Pseudomonas aeruginosa Lipoprotein-releasing system ATP-binding protein LolD (lolD)

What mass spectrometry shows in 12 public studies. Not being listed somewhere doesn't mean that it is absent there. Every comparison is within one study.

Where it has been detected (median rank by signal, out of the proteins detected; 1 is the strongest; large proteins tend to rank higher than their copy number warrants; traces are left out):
• cultured cells (Pseudomonas aeruginosa with Pseudomonas phage phiKZ) | rank 1300 of 3300 (1 study)
• cultured cells | rank 1300 of 2800 (11 studies, middle half 860 to 1900)

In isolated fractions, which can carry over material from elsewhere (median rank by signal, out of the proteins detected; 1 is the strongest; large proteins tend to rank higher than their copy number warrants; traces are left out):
• cultured cells, membranes | rank 730 of 3600 (1 study)

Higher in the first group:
• carbenicillin (4 h) vs untreated 4 h control, in Pseudomonas aeruginosa clinical isolate LESB58 grown in cation-adjusted Mueller-Hinton broth: 2.6× (n=4)
• 10 µM D3 vs DMSO, in Pseudomonas aeruginosa PAO1 cells: 1.6× (n=4)